# Glycine max LOC100795994 (H15 domain-containing protein)

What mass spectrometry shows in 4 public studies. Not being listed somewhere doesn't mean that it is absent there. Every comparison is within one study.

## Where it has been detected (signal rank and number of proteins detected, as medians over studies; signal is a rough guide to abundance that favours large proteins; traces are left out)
- seed — #1100 of 3500 (1 study)
- radicle — #1200 of 3100 (1 study)
- leaf — #2100 of 4500 (2 studies, 1000 to 3300)